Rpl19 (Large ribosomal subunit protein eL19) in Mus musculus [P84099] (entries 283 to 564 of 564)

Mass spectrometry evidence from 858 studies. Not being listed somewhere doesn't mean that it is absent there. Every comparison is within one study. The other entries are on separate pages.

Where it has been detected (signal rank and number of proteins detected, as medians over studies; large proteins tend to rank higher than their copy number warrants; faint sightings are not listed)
  dorsal root ganglion macrophages  #740 of 1900 (1 study)
  TtT/GF cells  #770 of 2000 (1 study)
  kidney abscess (Mus musculus with Staphylococcus aureus)  #810 of 2100 (1 study)
  skeletal muscle fibers  #720 of 1700 (2 studies, 240 to 1200)
  triceps brachii muscle  #800 of 2000 (1 study)
  cortex  #1000 of 3400 (2 studies, 970 to 1100)
  iKras PDAC cells  #1300 of 5100 (1 study)
  LLC cells  #1300 of 5500 (1 study)
  full-grown oocytes  #1000 of 3200 (2 studies, 830 to 1200)
  Hoxb8-FL cells  #940 of 2600 (1 study)
  cerebral cortex  #1200 of 4500 (15 studies, middle half 880 to 1500)
  Renca cells  #560 of 920 (1 study)
  Th2 cells  #1600 of 7200 (2 studies, 370 to 2800)
  back skin dermis  #830 of 1900 (1 study)
  cerebrospinal fluid  #950 of 2500 (2 studies, 770 to 1100)
  cultured hippocampal neurons  #1300 of 4400 (1 study)
  brain  #1400 of 5500 (38 studies, middle half 960 to 1800)
  abscess interface (Mus musculus with Staphylococcus aureus)  #910 of 2200 (1 study)
  hippocampal graft (Homo sapiens with Mus musculus)  #1700 of 7600 (1 study)
  hippocampus  #1300 of 4200 (39 studies, middle half 830 to 1700)
  left atrium  #1500 of 5300 (2 studies, 730 to 2200)
  quadriceps muscle  #1200 of 3100 (3 studies, 1100 to 1400)
  peripheral nerve  #1200 of 2900 (1 study)
  synovial fluid cells  #1200 of 3100 (1 study)
  rod photoreceptors  #700 of 1100 (1 study)
  1-cell embryo  #1100 of 2500 (1 study)
  kidney (Mus musculus with Mouse kidney parvovirus)  #980 of 2100 (1 study)
  renal proximal tubule cells  #980 of 2000 (1 study)
  kidney cortex  #940 of 1800 (1 study)
  monocytic MDSCs  #960 of 1900 (1 study)
  prefrontal cortex  #1700 of 5600 (4 studies, 1200 to 2100)
  heart infarct border zone  #1200 of 2900 (1 study)
  thalamus  #2200 of 8800 (1 study)
  right atrium  #1700 of 5500 (2 studies, 720 to 2700)
  trachea  #780 of 1100 (1 study)
  mixed forebrain culture  #1400 of 3300 (1 study)
  small intestine  #1900 of 6000 (2 studies, 760 to 3100)
  hippocampal slice culture  #1100 of 1800 (1 study)
  muscle  #1500 of 3500 (2 studies, 1200 to 1800)
  liver sinusoidal endothelial cells  #2200 of 6500 (1 study)
  liver endothelial cells  #1800 of 4100 (1 study)
  activated splenocytes  #2000 of 5000 (1 study)
  sperm  #1800 of 4200 (3 studies, 1600 to 1900)
  diaphragm  #2200 of 6100 (1 study)
  2-cell embryo  #1400 of 2200 (1 study)
  ventral tegmental area  #1700 of 3200 (1 study)
  large intestine  #2500 of 7300 (1 study)
  medial prefrontal cortex  #1600 of 2400 (1 study)
  germinal vesicle oocytes  #2100 of 3800 (2 studies, 1100 to 3000)
  MIN6 cells  #2500 of 5600 (2 studies, 150 to 4900)
  corpus callosum  #2600 of 5100 (2 studies, 2300 to 2900)
  nucleus accumbens  #2200 of 3500 (2 studies, 1100 to 3400)
  podocytes  #2800 of 5500 (2 studies, 630 to 5000)
  skin fibroblasts  #2900 of 5400 (1 study)
  lung fibroblasts  #3400 of 7100 (1 study)
  glomeruli  #4100 of 9700 (1 study)
  gonadal adipose tissue  #4200 of 6400 (1 study)

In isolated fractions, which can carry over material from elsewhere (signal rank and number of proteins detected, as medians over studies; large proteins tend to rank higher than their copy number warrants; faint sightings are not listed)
  C2C12 cells, cytoplasm  #58 of 6900 (1 study)
  embryonic tissues, ribosomes  #17 of 570 (1 study)
  small intestinal epithelial cells, cytosol  #72 of 4900 (1 study)
  mesothelial cells, cytosol  #74 of 4200 (1 study)
  mesothelial cells, membranes  #95 of 6000 (1 study)
  MC3T3-E1 cells, matrix vesicles  #51 of 1600 (1 study)
  Engelbreth-Holm-Swarm sarcoma, extracellular matrix  #55 of 1600 (1 study)
  embryonic stem cells, ribosome-associated proteins  #39 of 730 (1 study)
  forebrain, ribosome-enriched fraction  #31 of 400 (1 study)
  embryonic stem cells, ribosome pellet  #43 of 730 (1 study)
  cortical neuron soma, soma  #120 of 5800 (1 study)
  embryonic stem cells, mitotic chromosomes  #91 of 3100 (1 study)
  hepatic stellate cells, cytosol  #94 of 3100 (1 study)
  neocortex, 80S ribosomes  #83 of 2200 (1 study)
  neocortex, polysomes  #79 of 2000 (1 study)
  brain microvessels, microvascular fragments  #180 of 9100 (1 study)
  frontal cortex, synaptosomes  #100 of 3000 (1 study)
  bone marrow, cytoplasm  #160 of 7300 (1 study)
  brown adipocytes, mitochondria  #120 of 3200 (1 study)
  C2C12 cells, nucleus  #160 of 5800 (1 study)
  small intestinal epithelial cells, membranes  #170 of 6400 (1 study)
  inferior colliculus, synaptosome-enriched P2 fraction  #150 of 4700 (1 study)
  RAW264.7 cells, exosomes  #68 of 790 (1 study)
  pluripotent stem cells, chromatin  #180 of 5600 (1 study)
  pancreas, extracellular matrix-enriched fraction  #89 of 1200 (1 study)
  GT1-7 cells, light organelle pellet  #150 of 3500 (1 study)
  kidney, ribosomes  #47 of 310 (1 study)
  hepatic stellate cells, membranes  #170 of 3900 (1 study)
  testis, 80S ribosomes  #110 of 1400 (1 study)
  pancreatic islets, culture medium  #31 of 110 (1 study)
  induced regulatory T cells, cell surface  #140 of 2400 (1 study)
  RAW264.7 cells, extracellular vesicles  #90 of 930 (1 study)
  macrophages, ribosomes  #110 of 1400 (1 study)
  liver, nucleus  #170 of 2800 (1 study)
  pachytene/diplotene/diakinesis spermatocytes, chromatin  #150 of 2000 (1 study)
  liver, post-nuclear supernatant  #220 of 3800 (1 study)
  J774 macrophages, light membranes  #200 of 3100 (1 study)
  thymus, ribosomes  #56 of 230 (1 study)
  embryonic stem cells, chromatin  #220 of 3500 (4 studies, 130 to 460)
  GT1-7 cells, mitochondria  #220 of 3400 (1 study)
  bone marrow, membranes  #350 of 8500 (1 study)
  brain, nucleus  #220 of 3100 (1 study)
  Neuro-2a cells, soluble fraction  #140 of 1300 (1 study)
  bone marrow neutrophils, neutrophil extracellular traps  #270 of 4600 (1 study)
  B16-F10 cells, protein aggregates  #150 of 1400 (1 study)
  embryonic stem cells, nucleus  #310 of 5400 (2 studies, 36 to 580)
  embryonic stem cells, cytosol  #250 of 3300 (1 study)
  cytotoxic T cells, culture medium  #140 of 1000 (1 study)
  liver, ribosomes  #75 of 280 (1 study)
  brain, ribosomes  #85 of 340 (1 study)
  splenic dendritic cells, intracellular compartment  #180 of 1500 (1 study)
  dental epithelium, cytoplasm  #130 of 790 (1 study)
  E0771 LM2 cells, plasma membrane  #280 of 3300 (1 study)
  brain, pericentric heterochromatin  #260 of 2800 (1 study)
  lens, membranes  #94 of 330 (1 study)
  MH-S cells, extracellular vesicles  #360 of 4300 (1 study)
  adipocytes, extracellular vesicles  #240 of 1800 (1 study)
  embryonic fibroblasts, chromatin gradient fraction 2  #250 of 1900 (1 study)
  MIN6 cells, extracellular vesicles  #200 of 1100 (1 study)
  brain, extracellular vesicles  #290 of 2300 (2 studies, 190 to 400)
  bone marrow neutrophils, neutrophil extracellular traps (Mus musculus with SFTS virus)  #400 of 4200 (1 study)
  bone marrow-derived dendritic cells, phagosomes  #300 of 2300 (1 study)
  cerebral cortex, cytosol  #570 of 8200 (1 study)
  liver, nuclear extract  #510 of 6500 (1 study)
  heart, membranes  #330 of 2700 (1 study)
  liver, membranes  #380 of 3500 (1 study)
  C2C12 myotubes, culture medium  #230 of 1200 (1 study)
  cortical neurons, membranes  #310 of 2100 (1 study)
  liver, mitochondria  #340 of 2300 (4 studies, 280 to 450)
  iKras PDAC cells, OOPS organic phase  #370 of 2600 (1 study)
  tail tendon, soluble fraction  #360 of 2600 (1 study)
  prostate dorsolateral lobe, extracellular matrix  #260 of 1200 (1 study)
  embryonic fibroblasts, membranes  #460 of 3700 (1 study)
  embryonic stem cells, acid-extracted histones  #260 of 1200 (1 study)
  cancer-associated fibroblasts, culture medium  #450 of 3400 (1 study)
  K7M2 cells, extracellular vesicles  #200 of 700 (1 study)
  hippocampus, cytosol  #690 of 7800 (1 study)
  B16-F1R2 cells, extracellular vesicles  #330 of 1500 (1 study)
  heart, decellularized extracellular matrix  #440 of 2600 (1 study)
  stem cells, chromatin  #580 of 4300 (1 study)
  retina, membranes  #470 of 2600 (2 studies, 300 to 650)
  primary hepatocytes, insoluble fraction  #440 of 2200 (1 study)
  hippocampus, soluble fraction  #370 of 1500 (1 study)
  cerebellum, synaptic membranes  #530 of 3000 (1 study)
  liver, pericentric heterochromatin  #460 of 2100 (1 study)
  cytotoxic T cells, extracellular vesicles  #410 of 1500 (1 study)
  B16-F10 cells, extracellular vesicles  #410 of 1500 (1 study)
  retina photoreceptor segments, photoreceptor segments  #580 of 3000 (1 study)
  iKras PDAC cells, RNA-bound proteins (OOPS interface)  #500 of 2200 (1 study)
  primary hepatocytes, culture medium  #580 of 2900 (1 study)
  gonadal white adipocytes, culture medium  #910 of 6900 (1 study)
  skeletal muscle, insoluble fraction  #470 of 1800 (1 study)
  spleen, integral membranes  #540 of 2200 (1 study)
  pancreas, soluble fraction  #720 of 4000 (1 study)
  embryonic stem cells, nuclear extract  #650 of 3200 (2 studies, 600 to 710)
  hippocampus, synaptic membranes  #620 of 2900 (1 study)
  cerebral cortex, synaptosomes  #1000 of 8100 (1 study)
  prefrontal cortex, synaptic membranes  #650 of 3100 (1 study)
  8661 pancreatic cancer cells, culture medium  #610 of 2600 (1 study)
  dental epithelium, nucleus  #550 of 2000 (1 study)
  kidney, nuclear extract  #1100 of 7200 (1 study)
  T-cell blasts, exosomes  #760 of 3500 (1 study)
  dermal microvascular endothelial cells, extracellular vesicles  #750 of 3300 (1 study)
  RAW264.7 cells, phagosomes  #700 of 2800 (1 study)
  striatum, synaptic membranes  #730 of 3000 (1 study)
  9091 pancreatic cancer cells, culture medium  #710 of 2700 (1 study)
  SCLC cells, extracellular vesicles  #660 of 2300 (1 study)
  hippocampus, synaptosomes  #980 of 5000 (3 studies, 630 to 1400)
  heart left ventricle, soluble fraction  #860 of 3800 (1 study)
  brain endothelial cells, extracellular vesicles  #1000 of 4900 (1 study)
  T-cell blasts, T-cell immunological synaptosomes  #820 of 3300 (1 study)
  intestinal organoids, mitochondria  #750 of 2700 (1 study)
  lung, nuclear extract  #1400 of 7400 (1 study)
  skeletal muscle, soluble fraction  #900 of 3100 (1 study)
  retina outer nuclear layer, outer nuclear layer  #940 of 3200 (1 study)
  astrocytes, culture medium  #970 of 3400 (1 study)
  primary myoblasts, cytoplasm  #1100 of 3800 (1 study)
  early differentiated embryonic stem cells, chromatin  #1200 of 4200 (1 study)
  epiblast stem cells, chromatin  #1200 of 4000 (1 study)
  liver, cytoplasm  #1600 of 6600 (1 study)
  striatum, synaptosomes  #2200 of 7800 (1 study)

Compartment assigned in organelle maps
  ribosome  kidney, liver

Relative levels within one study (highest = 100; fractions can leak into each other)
  left ventricle 100, right ventricle 88, left atrium 46, right atrium 43
  liver 100, kidney 50, brain 20
  thymus 100, spleen 62, lung 36, kidney 5
  blastocyst 100, morula 53, 8-cell embryo 36, late 1-cell embryo 27, down to 4-cell embryo 18
  liver 100, kidney 53, brain 34
  spleen 100, bone marrow 98, stomach 68, large intestine 52, down to skeletal muscle 21
  paw skin 100, dorsal root ganglion 46, dorsal spinal cord 34, sciatic nerve 28
  fractions of neural stem cells: cytosol 100, whole 49, nucleus 29
  retina 100, cone photoreceptors 71, rod photoreceptors 26
  fractions of 4T1 cells: small extracellular vesicles 100, 2800 g pellet 96, large extracellular vesicles 61, blebbisomes 15

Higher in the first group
  8-cell embryo vs 4-cell embryo, in mouse oocytes and preimplantation embryos: 1.9-fold (n=3)
  high-fat diet vs normal chow diet, in aorta arch of adult male Ldlr-/- mice: 1.7-fold (n=5)
  high-fat diet vs regular chow diet, 6 months, in aorta of Ldlr-deficient mice: 2.3-fold (n=4)
  activated vs naive, in primary B cells from mouse lymph nodes: 3-fold (n=3)
  LPS and IL-4 (24 h) vs naive, in CD19+ B cells sorted from lymph nodes of adult C57BL/6 mice: 2.9-fold (n=3)
  anti-CD40 + IL-4 (40 h) vs naive, in B cells purified from lymph nodes of adult C57BL/6 mice: 2.3-fold (n=3)
  anti-IgM (40 h) vs naive, in B cells purified from lymph nodes of adult C57BL/6 mice: 2.1-fold (n=3)
  anti-IgM + anti-CD40 (40 h) vs naive, in B cells purified from lymph nodes of adult C57BL/6 mice: 2.3-fold (n=3)
  anti-IgM + anti-CD40 + IL-4 (40 h) vs naive, in B cells purified from lymph nodes of adult C57BL/6 mice: 2.5-fold (n=3)
  anti-IgM + IL-4 (40 h) vs naive, in B cells purified from lymph nodes of adult C57BL/6 mice: 2.6-fold (n=3)
  blastocyst vs full-grown oocyte, in blastocysts from C57BL/6J female x PWK/PhJ male mice, cultured in vitro from 8-cell embryos vs full-grown oocytes of C57BL/6J female mice: 4.1-fold (n=2)
  Compound 27 Elovl1 inhibitor (7 days) vs vehicle, in membrane fraction of bone marrow cells from INR leukemic mice co-cultured with bone marrow endothelial cells: 3.1-fold (n=3)
  leukemia with heterozygous mutant IL7R vs control pro/pre-B cells, in sorted CD45-intermediate B220-intermediate IgM-negative pro- and pre-B cell precursors from bone marrow of mice: 1.6-fold (n=3)
  sorafenib vs DMSO, in C2C12 mouse myotubes: 1.7-fold (n=3)
  CD3/CD28 stimulation for 48 h vs not stimulated, Foxk1 knockout, in CD8+ T cells from wild-type mice: 1.6-fold (n=4)
  neonatal vs normal-hearing adult, in cochleae of male BALB/c mice vs cochleae of adult male BALB/c mice: quantified only in Neonate (n=3)
  DSS colitis day 10 vs healthy, in decellularized extracellular matrix of colon from mice: 1.5-fold (n=5)
  DSS colitis day 80 vs healthy, in decellularized extracellular matrix of colon from mice: 2.7-fold (n=5)
  lysolecithin lesion at 7 dpi vs no injection, in corpus callosum of mice: 2.1-fold (n=4)
  48 h of epiblast-like cell induction vs untreated, in mouse embryonic stem cells (E14TG2a) differentiated towards epiblast-like cells: 1.5-fold (n=4)
  96 h vs 0 h, in mouse embryonic stem cell-derived gastruloids: 1.6-fold (n=3)
  heterozygous Chchd10 mutant knock-in vs wild type, in heart tissue of mice: 1.4-fold (n=4)
  LPS (6 h) vs untreated, in immortalized mouse macrophages (wild type): 1.8-fold (n=3)
  LPS (6 h) vs untreated, in MARCKS knockout cells, in immortalized mouse macrophages with CRISPR MARCKS knockout: 1.8-fold (n=3)
  LPS (24 h) vs untreated, in MARCKS knockout cells, in immortalized mouse macrophages with CRISPR MARCKS knockout: 1.6-fold (n=3)
  wild-type Citrobacter rodentium infection vs uninfected, in intestinal epithelial cells isolated from the colon of mice: 1.3-fold (n=2)
  high-fat diet vs normal chow diet, in liver of adult male C57BL/6J mice: 2.2-fold (n=2)
  APP NL-G-F knock-in vs wild type, 12 months old, in CD11b-positive microglia isolated from cerebrum of mice: 1.8-fold (n=3)
  valinomycin with oleic acid vs valinomycin alone, in mouse NIH-3T3 fibroblasts: 1.7-fold (n=3)
  cycloheximide vs control, in mouse NIH/3T3 fibroblasts: 1.6-fold (n=4)
  imiquimod with vehicle gel vs vehicle gel only, in back skin of adult mice: 1.8-fold (n=6)
  activated (CD11a-positive) vs control (CD11a-negative) CD4+ T cells, in P2rx7 knockout mice, in flow-sorted splenic CD4+ T cells from Plasmodium chabaudi-infected mice at day 6 of infection: 1.8-fold (n=3)
  oim/oim vs wild type, C57BL/6J background, in tail tendon of 18-week-old female C57BL/6J mice, high-salt and SDS extract fraction: 2.1-fold (n=3)
  proximal tubule megalin deletion vs Cre-negative control, before cardiac arrest and CPR, in 24 h urine collections from adult LRP2(fl/fl);apoE-Cre mice: 3.4-fold (n=2)

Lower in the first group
  trametinib plus nintedanib (7 days) vs untreated, in secreted proteins in concentrated culture supernatant of mouse 9091 pancreatic cancer cells: 1.6-fold (n=3)
  4 weeks vs 1 week of age, in brain of C57BL/6J mice: 1.8-fold (n=9)
  12 weeks high-fat diet vs chow diet, in wild type, in brown adipose tissue of mice: 1.4-fold (n=4)
  CYLD-deficient vs wild-type, day 3 of reprogramming, in mouse embryonic fibroblasts and early iPSC colonies during reprogramming with Yamanaka factors: 1.6-fold (n=3)
  48 h vs 0 h, in mouse embryonic stem cell-derived gastruloids: 1.5-fold (n=3)
  day 4 neutrophils vs day 0 progenitors, control cells, in neutrophils differentiated from mouse Hoxb8 cells for 4 days vs mouse Hoxb8 cell-derived progenitors, before differentiation: 2.4-fold (n=3)
  CDAHFD vs regular chow, in liver of mice: 1.7-fold (n=6)
  high-fat diet vs normal chow diet, in liver of mice: 1.7-fold (n=8)
  lorlatinib vs DMSO, in mouse lung tumor-derived cells expressing Eml4-Alk variant 3: 1.9-fold (n=4)
  day 21 vs day 7 of osteogenic differentiation, in matrix vesicles isolated from extracellular matrix of MC3T3-E1 mouse osteoblast cultures: 7.8-fold (n=3)
  lean-mouse adipocyte EVs (SEC) vs vehicle, in SILAC heavy-labelled mouse MIN6 insulinoma cells: 1.6-fold (n=4)
  E15.5 vs E14, in neocortex lysate of CD-1 mice: 3.1-fold (n=3)
  valinomycin vs vehicle, in mouse NIH-3T3 fibroblasts: 1.9-fold (n=3)
  24 h 2D culture of primary hepatocytes vs whole liver, in primary hepatocytes isolated from liver of adult male C57BL/6NTac mice and 2D-cultured vs liver of adult male C57BL/6NTac mice: 2.6-fold (n=8)
  AdipoR1 knockout vs wild type, in neural retina of mice: 1.7-fold (n=6)
  p300/CBP double knockout (day 5) vs wild type, in tibialis anterior skeletal muscle of adult mice: 1.5-fold (n=3)
  old vs young, in back skin of mice: 1.4-fold (n=4)

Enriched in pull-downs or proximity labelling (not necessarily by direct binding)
  UV cross-linked vs non-cross-linked, wild type, in RNA-bound peptides from brain cells of 12-week-old wild-type and R6/2 Huntington's disease model mice: 21-fold (n=5)
  FUS pull-down vs control pull-down, in affinity pull-downs from cultured mouse cells: 6.1-fold (n=4)
  Advillin-Cre TurboID vs Cre-negative control, both given biotin water, in streptavidin pull-downs from L3-L5 dorsal root ganglia of adult mice fed biotin water: 6.8-fold (n=8)
  Klf2 pull-down vs control pull-down, in nuclear extracts of mouse embryonic stem cells incubated with beads: 5.6-fold (n=2, technical repeats)
  GTF3C1 pull-down vs control pull-down, in anti-FLAG pull-downs from mouse embryonic stem cells: quantified only in GTF3C1 bait (n=3)
  KLF5 antibody pull-down vs IgG control, in anti-KLF5 and control IgG immunoprecipitations from mouse E14 embryonic stem cells: 13-fold (n=3)
  HA ribosome pull-down vs control without HA, sham surgery, in TRAP eluates from hearts of RiboTag mice: 63-fold (n=4)
  HA ribosome pull-down vs control without HA, after transverse aortic constriction, in TRAP eluates from hearts of RiboTag mice: 63-fold (n=4)
  PSD95 intrabody-TurboID vs control TurboID, AppNL-G-F mice, 6 months, in biotinylated proteins captured from hippocampal CA1 pyramidal neurons of mice: 2.8-fold (n=4)
  PSD95-FLAG pull-down vs no-FLAG control, in anti-FLAG pull-downs from hippocampus of P150 mice: quantified only in P150 hippocampus WT (n=3)
  GFP-N-WASP pull-down vs GFP alone, both stimulated with LPA for 15 min, in GFP-Trap pull-downs from N-WASP CRISPR knockout mouse KPC pancreatic cancer cells stably expressing GFP or GFP-N-WASP: 2.9-fold (n=3)
  hnRNP R antibody pull-down vs control IgG, in anti-hnRNP R immunoprecipitates from cultured mouse embryonic spinal motoneurons: quantified only in hnRNP R IP (n=3)
  wild-type SFPQ pull-down vs empty vector, in co-immunoprecipitations from mouse N2A cells expressing HA-tagged human SFPQ variants or empty vector: 2.1-fold (n=4)
  altSFPQ pull-down vs empty vector, in co-immunoprecipitations from mouse N2A cells expressing HA-tagged human SFPQ variants or empty vector: 2.3-fold (n=4)
  SSBP1 antibody vs PABPC1 antibody, in antibody-guided proximity-labeling pull-downs from mouse RAW264.7 macrophage cells: 5.5-fold (n=3)
  KLF5 antibody pull-down vs IgG control, in anti-KLF5 and control IgG immunoprecipitations from mouse trophoblast stem cells: 9.1-fold (n=3)

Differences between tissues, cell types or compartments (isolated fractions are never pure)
  brain capillary fraction vs whole brain lysate, in Mus musculus: 1.7-fold higher (n=4)
  kidney vs brain, in Mus musculus: 2.5-fold higher (n=2)
  kidney vs brain, in Mus musculus: 1.5-fold higher (n=2)
  kidney vs liver, ZT4, in Mus musculus nuclear extract: 2.2-fold lower (n=3)
  kidney vs liver, ZT7, in Mus musculus nuclear extract: 3.2-fold lower (n=3)
  kidney vs liver, ZT10, in Mus musculus nuclear extract: 2.5-fold lower (n=3)
  left atrium vs left ventricle, in heart tissue of mice: 2.2-fold lower (n=3)
  liver vs brain, in Mus musculus: 4.9-fold higher (n=2)
  liver vs brain, in Mus musculus: 2.9-fold higher (n=2)
  lung vs kidney, in Mus musculus: 5.4-fold higher (n=3)
  lung vs liver, ZT7, in Mus musculus nuclear extract: 5.1-fold lower (n=3)
  lung vs liver, ZT10, in Mus musculus nuclear extract: 3-fold lower (n=3)
  nucleus vs whole cell input, in mouse neural stem cells: 1.7-fold lower (n=4)
  nucleus vs cytosol, in mouse neural stem cells: 3.4-fold lower (n=4)
  sorted mast cells vs total peritoneal exudate cells, in Mus musculus: 2.9-fold lower (n=6)
  preCFU-E vs preMegE, both wild type, in Mus musculus: 1.8-fold higher (n=3)
  outer nuclear layer vs photoreceptor segments, in control mice, in Mus musculus: 2-fold lower (n=6)
  right atrium vs right ventricle, in heart tissue of mice: 1.7-fold lower (n=3)
  TIS vs parental cell lysate, in Mus musculus T-cell blasts: 2.3-fold lower (n=3)
  exosomes vs parental cell lysate, in Mus musculus T-cell blasts: 2.8-fold lower (n=3)
  TIS vs parental cell lysate, in Mus musculus T-cell blasts: 1.7-fold lower (n=3)
  exosomes vs parental cell lysate, in Mus musculus T-cell blasts: 1.8-fold lower (n=3)

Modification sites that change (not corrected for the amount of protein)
  S189 phosphorylation (P84099): long-acting glucagon analogue vs vehicle, chow diet, in liver of mice: 2.3-fold higher (n=4)
  S189 phosphorylation (P84099): day 3 vs day 1 after plating, wild-type Erk1, in mouse NIH3T3 cell clones stably expressing human Erk1: 9.1-fold higher (n=3)
  S189 phosphorylation (P84099): day 3 vs day 1 after plating, Erk1 R84H, in mouse NIH3T3 cell clones stably expressing human Erk1: 6.4-fold higher (n=3)
  T187 phosphorylation (P84099): acetylcholine (30 min) vs untreated, in isolated pancreatic islets of mice: 1.9-fold higher (n=3)